## SARS-CoV-2 nsp15 H235A endoribonuclease mutant versus wild-type virus in human alveolar type II cells, 72 hours

Nsp15 is the SARS-CoV-2 uridine-specific endoribonuclease (EndoU), which helps the virus avoid accumulating double-stranded RNA that alerts innate immune sensors. The H235A mutation disables a catalytic histidine of the enzyme. Human stem cell-derived alveolar type II cells were infected with the mutant or wild-type virus and collected after 72 hours.

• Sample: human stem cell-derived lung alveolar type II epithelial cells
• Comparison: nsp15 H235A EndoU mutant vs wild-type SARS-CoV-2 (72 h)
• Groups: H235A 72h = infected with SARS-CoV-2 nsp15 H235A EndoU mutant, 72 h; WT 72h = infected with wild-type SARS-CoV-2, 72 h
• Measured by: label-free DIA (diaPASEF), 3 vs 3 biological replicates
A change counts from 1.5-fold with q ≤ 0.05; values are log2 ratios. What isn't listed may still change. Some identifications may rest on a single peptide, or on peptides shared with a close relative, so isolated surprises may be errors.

Of 6039 proteins tested, 187 were higher and 77 lower in “H235A 72h” than in “WT 72h”.

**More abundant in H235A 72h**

| gene | accession | log2 ratio | replicates agreeing |
| --- | --- | --- | --- |
| MT2A | P02795 | +3.6 | 3/3 |
| TNFSF10 | P50591 | +3.6 | 3/3 |
| HLA-B | P01889 | +3.5 | 3/3 |
| TAPBP | O15533 | +3.4 | 3/3 |
| IFIT2 | P09913 | +3.3 | 3/3 |
| HLA-A | P04439 | +3.3 | 3/3 |
| ZFP14 | Q9HCL3 | +2.9 | 3/3 |
| TAP1 | Q03518 | +2.9 | 3/3 |
| WARS1 | P23381 | +2.9 | 3/3 |
| ISG15 | P05161 | +2.9 | 3/3 |
| HLA-C | P10321 | +2.8 | 3/3 |
| IFIT3 | O14879 | +2.8 | 3/3 |
| TAP2 | Q03519 | +2.8 | 3/3 |
| UBE2L6 | O14933 | +2.7 | 3/3 |
| OAS2 | P29728 | +2.7 | 3/3 |
| IFIT1 | P09914 | +2.7 | 3/3 |
| MX1 | P20591 | +2.6 | 3/3 |
| BST2 | Q10589 | +2.5 | 3/3 |
| APOL2 | Q9BQE5 | +2.5 | 3/3 |
| CXCL5 | P42830 | +2.3 | 3/3 |
| MX2 | P20592 | +2.3 | 3/3 |
| OAS3 | Q9Y6K5 | +2.2 | 3/3 |
| OASL | Q15646 | +2.2 | 3/3 |
| CMPK2 | Q5EBM0 | +2.2 | 3/3 |
| ADAM28 | Q9UKQ2 | +2.1 | 3/3 |
| B2M | P61769 | +2.1 | 3/3 |
| OAS1 | P00973 | +2.1 | 3/3 |
| ZFAND5 | O76080 | +2.1 | 3/3 |
| CCL20 | P78556 | +2.0 | 3/3 |
| PSMB9 | P28065 | +2.0 | 3/3 |
| NUB1 | Q9Y5A7 | +2.0 | 3/3 |
| SFTPA2 | Q8IWL1 | +1.9 | 3/3 |
| RSAD2 | Q8WXG1 | +1.9 | 3/3 |
| MMP13 | P45452 | +1.9 | 3/3 |
| PARP12 | Q9H0J9 | +1.9 | 3/3 |
| CFB | P00751 | +1.8 | 3/3 |
| HLA-E | P13747 | +1.8 | 3/3 |
| C1R | P00736 | +1.8 | 3/3 |
| LAMP3 | Q9UQV4 | +1.8 | 3/3 |
| CD38 | P28907 | +1.8 | 3/3 |
| C3 | P01024 | +1.7 | 3/3 |
| SLC6A14 | Q9UN76 | +1.7 | 3/3 |
| CXCL1 | P09341 | +1.7 | 3/3 |
| RIGI | O95786 | +1.7 | 3/3 |
| STAT1 | P42224 | +1.7 | 3/3 |
| CD74 | P04233 | +1.7 | 3/3 |
| CXCL2 | P19875 | +1.6 | 3/3 |
| NCOA7 | Q8NI08 | +1.6 | 3/3 |
| CSF1 | P09603 | +1.6 | 3/3 |
| IL17C | Q9P0M4 | +1.5 | 3/3 |
| UBE2E1 | P51965 | +1.5 | 3/3 |
| CEACAM1 | P13688 | +1.5 | 3/3 |
| SAMHD1 | Q9Y3Z3 | +1.5 | 3/3 |
| HELZ2 | Q9BYK8 | +1.5 | 3/3 |
| UNC93B1 | Q9H1C4 | +1.5 | 3/3 |
| PML | P29590 | +1.5 | 3/3 |
| RNF213 | Q63HN8 | +1.5 | 3/3 |
| TLR2 | O60603 | +1.4 | 3/3 |
| IRF7 | Q92985 | +1.4 | 3/3 |
| ISG20 | Q96AZ6 | +1.4 | 3/3 |
| IFITM3 | Q01628 | +1.4 | 3/3 |
| EIF2AK2 | P19525 | +1.4 | 3/3 |
| SAMD9 | Q5K651 | +1.4 | 3/3 |
| CYP2J2 | P51589 | +1.4 | 3/3 |
| CASP10 | Q92851 | +1.4 | 3/3 |
| TFPI2 | P48307 | +1.4 | 3/3 |
| CXCL8 | P10145 | +1.4 | 3/3 |
| GBP1 | P32455 | +1.4 | 3/3 |
| HERC6 | Q8IVU3 | +1.3 | 3/3 |
| POLR2L | P62875 | +1.3 | 3/3 |
| IFIH1 | Q9BYX4 | +1.3 | 3/3 |
| MYL4 | P12829 | +1.3 | 3/3 |
| IFI35 | P80217 | +1.2 | 3/3 |
| TGM2 | P21980 | +1.2 | 3/3 |
| SP100 | P23497 | +1.2 | 3/3 |
| PPM1K | Q8N3J5 | +1.2 | 3/3 |
| RIPK2 | O43353 | +1.2 | 3/3 |
| PROSER1 | Q86XN7 | +1.2 | 3/3 |
| SGPP2 | Q8IWX5 | +1.2 | 3/3 |
| PARP10 | Q53GL7 | +1.2 | 3/3 |
| NMES1 | Q9C002 | +1.2 | 3/3 |
| TRIM21 | P19474 | +1.2 | 3/3 |
| IFIT5 | Q13325 | +1.2 | 3/3 |
| OGFR | Q9NZT2 | +1.2 | 3/3 |
| LAP3 | P28838 | +1.2 | 3/3 |
| DDX60L | Q5H9U9 | +1.2 | 3/3 |
| SLC34A2 | O95436 | +1.2 | 3/3 |
| SP140L | Q9H930 | +1.1 | 3/3 |
| DDX60 | Q8IY21 | +1.1 | 3/3 |
| SLFN5 | Q08AF3 | +1.1 | 3/3 |
| DEGS1 | O15121 | +1.1 | 3/3 |
| EHD4 | Q9H223 | +1.1 | 3/3 |
| HMOX1 | P09601 | +1.1 | 3/3 |
| CEBPD | P49716 | +1.1 | 3/3 |
| TYMP | P19971 | +1.0 | 3/3 |
| PLSCR1 | O15162 | +1.0 | 3/3 |
| NAMPT | P43490 | +1.0 | 3/3 |
| PRKD2 | Q9BZL6 | +1.0 | 3/3 |
| FSTL3 | O95633 | +1.0 | 3/3 |
| NT5C3A | Q9H0P0 | +1.0 | 3/3 |
| SHFL | Q9NUL5 | +1.0 | 3/3 |
| FAIM | Q9NVQ4 | +1.0 | 3/3 |
| GSDMD | P57764 | +0.9 | 3/3 |
| TRIM22 | Q8IYM9 | +0.9 | 3/3 |
| DTX3L | Q8TDB6 | +0.9 | 3/3 |
| SLC16A3 | O15427 | +0.9 | 3/3 |
| RBX1 | P62877 | +0.9 | 3/3 |
| TNFAIP2 | Q03169 | +0.9 | 3/3 |
| SLPI | P03973 | +0.9 | 3/3 |
| CARHSP1 | Q9Y2V2 | +0.9 | 3/3 |
| TRAFD1 | O14545 | +0.8 | 3/3 |
| PSMB8 | P28062 | +0.8 | 3/3 |
| CRYBG1 | Q9Y4K1 | +0.8 | 3/3 |
| PHACTR4 | Q8IZ21 | +0.8 | 3/3 |
| ITPRIP | Q8IWB1 | +0.8 | 3/3 |
| PARP9 | Q8IXQ6 | +0.8 | 3/3 |
| POMGNT1 | Q8WZA1 | +0.8 | 3/3 |
| MUC1 | P15941 | +0.8 | 3/3 |
| SLC39A8 | Q9C0K1 | +0.8 | 3/3 |
| STAT2 | P52630 | +0.8 | 3/3 |
| BCL10 | O95999 | +0.8 | 3/3 |
| STAT3 | P40763 | +0.8 | 3/3 |
| CASP7 | P55210 | +0.7 | 3/3 |
| DNAJA1 | P31689 | +0.7 | 3/3 |
| DNAH2 | Q9P225 | +0.7 | 3/3 |
| SOD2 | P04179 | +0.7 | 3/3 |
| LGMN | Q99538 | +0.7 | 3/3 |
| TLR3 | O15455 | +0.7 | 3/3 |
| PARP14 | Q460N5 | +0.7 | 3/3 |
| PSME2 | Q9UL46 | +0.7 | 3/3 |
| RNF145 | Q96MT1 | +0.7 | 3/3 |
| B3GNT7 | Q8NFL0 | +0.7 | 3/3 |
| RHPN2 | Q8IUC4 | +0.7 | 3/3 |
| CASP8 | Q14790 | +0.7 | 3/3 |
| PTGS2 | P35354 | +0.7 | 3/3 |
| SERPINB1 | P30740 | +0.7 | 3/3 |
| MARCKS | P29966 | +0.7 | 3/3 |
| F3 | P13726 | +0.7 | 3/3 |
| ZC3HAV1 | Q7Z2W4 | +0.6 | 3/3 |
| STS | P08842 | +0.6 | 3/3 |
| SKP1 | P63208 | +0.6 | 3/3 |
| LYN | P07948 | +0.6 | 3/3 |
| UFC1 | Q9Y3C8 | +0.6 | 3/3 |
| ERAP2 | Q6P179 | +0.6 | 3/3 |
| GYG1 | P46976 | +0.6 | 3/3 |
| TRADD | Q15628 | +0.6 | 3/3 |
| FMR1 | Q06787 | +0.6 | 3/3 |
| OPTN | Q96CV9 | +0.6 | 3/3 |
| PSME1 | Q06323 | +0.6 | 3/3 |
| GTPBP1 | O00178 | +0.6 | 3/3 |
| PITPNB | P48739 | +0.6 | 3/3 |
| TDRD7 | Q8NHU6 | +0.6 | 3/3 |
| CFH | P08603 | +0.6 | 3/3 |
| SUMO1 | P63165 | +0.6 | 3/3 |
| TRIM26 | Q12899 | +0.6 | 3/3 |
| EPN2 | O95208 | +0.6 | 3/3 |
| CSTB | P04080 | +0.6 | 3/3 |

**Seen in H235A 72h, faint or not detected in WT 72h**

| gene name | accession | replicates detected |
| --- | --- | --- |
| CXCL11 | O14625 | 3/3 |
| IFI16 | Q16666 | 3/3 |
| STARD5 | Q9NSY2 | 3/3 |
| APOL1 | O14791 | 3/3 |
| ARHGAP27 | Q6ZUM4 | 3/3 |
| DCP1A | Q9NPI6 | 3/3 |
| FAM120B | Q96EK7 | 3/3 |
| TLE1/TLE4 | Q04724 | 3/3 |
| CD40 | P25942 | 3/3 |
| KCNJ2 | P63252 | 3/3 |
| PLA1A | Q53H76 | 3/3 |
| MCL1 | Q07820 | 3/3 |
| GBP3 | Q9H0R5 | 3/3 |
| ABRAXAS1 | Q6UWZ7 | 3/3 |
| PI3 | P19957 | 3/3 |
| NMRK1 | Q9NWW6 | 3/3 |
| KANK1 | Q14678 | 3/3 |
| FAM169A | Q9Y6X4 | 3/3 |
| TBC1D22A | Q8WUA7 | 3/3 |
| TAPBPL | Q9BX59 | 3/3 |
| C1S | P09871 | 3/3 |
| ZMYM4 | Q5VZL5 | 3/3 |
| RTP4 | Q96DX8 | 3/3 |
| LCN2 | P80188 | 3/3 |
| RAB3C | Q96E17 | 3/3 |
| CXCL17 | Q6UXB2 | 3/3 |
| DENND1B | Q6P3S1 | 3/3 |
| ZBP1 | Q9H171 | 3/3 |
| TRMT6 | Q9UJA5 | 3/3 |
| FBXO6 | Q9NRD1 | 3/3 |

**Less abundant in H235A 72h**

| gene | accession | protein name | matched species | log2 ratio | replicates agreeing |
| --- | --- | --- | --- | --- | --- |
| 3a | P0DTC3 | ORF3a protein | Severe acute respiratory syndrome coronavirus 2 | -1.8 | 3/3 |
| 8 | P0DTC8 | ORF8 protein | Severe acute respiratory syndrome coronavirus 2 | -1.7 | 3/3 |
| 9b | P0DTD2 | ORF9b protein | Severe acute respiratory syndrome coronavirus 2 | -1.5 | 3/3 |
| COL4A4 | P53420 | Collagen alpha-4(IV) chain | Homo sapiens | -1.5 | 3/3 |
| LSG1 | Q9H089 | Large subunit GTPase 1 homolog | Homo sapiens | -1.4 | 2/2 |
| FAM174B | Q3ZCQ3 | Membrane protein FAM174B | Homo sapiens | -1.3 | 2/2 |
| TOMM6 | Q96B49 | Mitochondrial import receptor subunit TOM6 homolog | Homo sapiens | -1.3 | 3/3 |
| KREMEN1 | Q96MU8 | Kremen protein 1 | Homo sapiens | -1.3 | 3/3 |
| 6 | P0DTC6 | ORF6 protein | Severe acute respiratory syndrome coronavirus 2 | -1.3 | 3/3 |
| SMDT1 | Q9H4I9 | Essential MCU regulator, mitochondrial | Homo sapiens | -1.2 | 3/3 |
| TRUB2 | O95900 | Pseudouridylate synthase TRUB2, mitochondrial | Homo sapiens | -1.2 | 3/3 |
| BMF | Q96LC9 | Bcl-2-modifying factor | Homo sapiens | -1.2 | 3/3 |
| COL3A1 | P02461 | Collagen alpha-1(III) chain | Homo sapiens | -1.2 | 3/3 |
| MXRA8 | Q9BRK3 | Matrix remodeling-associated protein 8 | Homo sapiens | -1.1 | 3/3 |
| CCN1 | O00622 | CCN family member 1 | Homo sapiens | -1.1 | 3/3 |
| S | P0DTC2 | Spike glycoprotein | Severe acute respiratory syndrome coronavirus 2 | -1.1 | 3/3 |
| NPTX1 | Q15818 | Neuronal pentraxin-1 | Homo sapiens | -1.1 | 3/3 |
| M | P0DTC5 | Membrane protein | Severe acute respiratory syndrome coronavirus 2 | -1.1 | 3/3 |
| FZD2 | Q14332 | Frizzled-2 | Homo sapiens | -1.1 | 3/3 |
| SETX | Q7Z333 | Probable helicase senataxin | Homo sapiens | -1.0 | 2/2 |
| FRAS1 | Q86XX4 | Extracellular matrix organizing protein FRAS1 | Homo sapiens | -1.0 | 3/3 |
| SLC35B2 | Q8TB61 | Adenosine 3'-phospho 5'-phosphosulfate transporter 1 | Homo sapiens | -1.0 | 3/3 |
| ICAM4 | Q14773 | Intercellular adhesion molecule 4 | Homo sapiens | -1.0 | 3/3 |
| RTL8C/RTL8B | A6ZKI3 | Retrotransposon Gag-like protein 8C | Homo sapiens | -1.0 | 3/3 |
| ARHGAP8 | P85298 | Rho GTPase-activating protein 8 | Homo sapiens | -1.0 | 3/3 |
| BMP3 | P12645 | Bone morphogenetic protein 3 | Homo sapiens | -1.0 | 3/3 |
| IGFL2 | Q6UWQ7 | Insulin growth factor-like family member 2 | Homo sapiens | -1.0 | 3/3 |
| NTN1 | O95631 | Netrin-1 | Homo sapiens | -1.0 | 3/3 |
| CDH2 | P19022 | Cadherin-2 | Homo sapiens | -0.9 | 3/3 |
| FGFR2 | P21802 | Fibroblast growth factor receptor 2 | Homo sapiens | -0.9 | 3/3 |
| NDNF | Q8TB73 | Protein NDNF | Homo sapiens | -0.9 | 3/3 |
| NOL4L | Q96MY1 | Nucleolar protein 4-like | Homo sapiens | -0.9 | 3/3 |
| TMEM59L | Q9UK28 | Transmembrane protein 59-like | Homo sapiens | -0.9 | 3/3 |
| ANOS1 | P23352 | Anosmin-1 | Homo sapiens | -0.9 | 3/3 |
| SESN3 | P58005 | Sestrin-3 | Homo sapiens | -0.9 | 3/3 |
| KMT2D | O14686 | Histone-lysine N-methyltransferase 2D | Homo sapiens | -0.9 | 3/3 |
| CLDN3 | O15551 | Claudin-3 | Homo sapiens | -0.9 | 3/3 |
| rep | P0DTD1 | Replicase polyprotein 1ab | Severe acute respiratory syndrome coronavirus 2 | -0.9 | 3/3 |
| CD276 | Q5ZPR3 | CD276 antigen | Homo sapiens | -0.9 | 3/3 |
| H2BC13 | Q99880 | Histone H2B type 1-L | Homo sapiens | -0.8 | 3/3 |
| ABCC5 | O15440 | ATP-binding cassette sub-family C member 5 | Homo sapiens | -0.8 | 3/3 |
| TMEM184C | Q9NVA4 | Transmembrane protein 184C | Homo sapiens | -0.8 | 3/3 |
| CLDN6 | P56747 | Claudin-6 | Homo sapiens | -0.8 | 3/3 |
| CCN2 | P29279 | CCN family member 2 | Homo sapiens | -0.8 | 3/3 |
| LRP1 | Q07954 | Prolow-density lipoprotein receptor-related protein 1 | Homo sapiens | -0.8 | 3/3 |
| GPATCH1 | Q9BRR8 | G patch domain-containing protein 1 | Homo sapiens | -0.7 | 3/3 |
| FADS2 | O95864 | Acyl-CoA 6-desaturase | Homo sapiens | -0.7 | 3/3 |
| PXDN | Q92626 | Peroxidasin homolog | Homo sapiens | -0.7 | 3/3 |
| POLG2 | Q9UHN1 | DNA polymerase subunit gamma-2 | Homo sapiens | -0.7 | 3/3 |
| SLCO2A1 | Q92959 | Solute carrier organic anion transporter family member 2A1 | Homo sapiens | -0.7 | 3/3 |
| ANTXR1 | Q9H6X2 | Anthrax toxin receptor 1 | Homo sapiens | -0.7 | 3/3 |
| N | P0DTC9 | Nucleoprotein | Severe acute respiratory syndrome coronavirus 2 | -0.7 | 3/3 |
| SDHAF3 | Q9NRP4 | Succinate dehydrogenase assembly factor 3, mitochondrial | Homo sapiens | -0.7 | 3/3 |
| TMEM126B | Q8IUX1 | Complex I assembly factor TMEM126B, mitochondrial | Homo sapiens | -0.7 | 3/3 |
| CPE | P16870 | Carboxypeptidase E | Homo sapiens | -0.7 | 3/3 |
| ADGRG6 | Q86SQ4 | Adhesion G-protein coupled receptor G6 | Homo sapiens | -0.7 | 3/3 |
| YIPF6 | Q96EC8 | Protein YIPF6 | Homo sapiens | -0.7 | 3/3 |
| COL12A1 | Q99715 | Collagen alpha-1(XII) chain | Homo sapiens | -0.6 | 3/3 |
| RAP1GAP2 | Q684P5 | Rap1 GTPase-activating protein 2 | Homo sapiens | -0.6 | 3/3 |
| VCAN | P13611 | Versican core protein | Homo sapiens | -0.6 | 3/3 |
| PNPLA6 | Q8IY17 | Patatin-like phospholipase domain-containing protein 6 | Homo sapiens | -0.6 | 3/3 |
| H1-2 | P16403 | Histone H1.2 | Homo sapiens | -0.6 | 3/3 |
| PLSCR3 | Q9NRY6 | Phospholipid scramblase 3 | Homo sapiens | -0.6 | 3/3 |
| TFRC | P02786 | Transferrin receptor protein 1 | Homo sapiens | -0.6 | 3/3 |
| SORT1 | Q99523 | Sortilin | Homo sapiens | -0.6 | 3/3 |
| PLA2G15 | Q8NCC3 | Lysosomal phospholipase A and acyltransferase | Homo sapiens | -0.6 | 3/3 |
| FCGRT | P55899 | IgG receptor FcRn large subunit p51 | Homo sapiens | -0.6 | 3/3 |
| IGF2R | P11717 | Cation-independent mannose-6-phosphate receptor | Homo sapiens | -0.6 | 3/3 |
| EGFR | P00533 | Epidermal growth factor receptor | Homo sapiens | -0.6 | 3/3 |
| CXADR | P78310 | Coxsackievirus and adenovirus receptor | Homo sapiens | -0.6 | 3/3 |
| GGT1 | P19440 | Glutathione hydrolase 1 proenzyme | Homo sapiens | -0.6 | 3/3 |
| ABHD5 | Q8WTS1 | 1-acylglycerol-3-phosphate O-acyltransferase ABHD5 | Homo sapiens | -0.6 | 3/3 |
| USF2 | Q15853 | Upstream stimulatory factor 2 | Homo sapiens | -0.6 | 3/3 |
| CYP1A1 | P04798 | Cytochrome P450 1A1 | Homo sapiens | -0.6 | 3/3 |
| TNFRSF10B | O14763 | Tumor necrosis factor receptor superfamily member 10B | Homo sapiens | -0.6 | 3/3 |

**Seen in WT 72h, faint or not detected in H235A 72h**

| gene | accession | description | organism | replicates detected |
| --- | --- | --- | --- | --- |
| LRP5L | A4QPB2 | Low-density lipoprotein receptor-related protein 5-like protein | Homo sapiens | 3/3 |
| E | P0DTC4 | Envelope small membrane protein | Severe acute respiratory syndrome coronavirus 2 | 3/3 |

Interferon-stimulated proteins dominate the rise with the mutant, including IFITs, MX1 and MX2, the OAS family, ISG15, BST2 and STAT1, together with MHC class I components, the death ligand TRAIL (TNFSF10) and the chemokines CXCL5 and CXCL11. Several viral proteins, such as ORF3a, ORF6, ORF8, ORF9b, spike and membrane protein, are lower, consistent with reduced replication of the mutant. Proteins seen in only one group sit near the detection limit and are less certain.